== mtrB Tetrahydromethanopterin S-methyltransferase subunit B, Methanococcus maripaludis [Q6LWZ1] ==

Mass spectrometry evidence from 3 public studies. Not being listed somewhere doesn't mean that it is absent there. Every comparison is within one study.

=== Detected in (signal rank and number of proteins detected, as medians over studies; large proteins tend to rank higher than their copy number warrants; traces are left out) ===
* cultured cells | rank 140 of 730 (3 studies, 120 to 170)
* cultured cells (Methanococcus maripaludis with Desulfovibrio vulgaris) | rank 390 of 3000 (1 study)

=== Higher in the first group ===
* syntrophic coculture of Methanococcus maripaludis and Desulfovibrio vulgaris; HR2 coculture sample 300 vs ancestral coculture: 2.9x (n=5)
* syntrophic coculture of Methanococcus maripaludis and Desulfovibrio vulgaris; HR2 coculture sample 1000 vs ancestral coculture: 2.3x (n=5)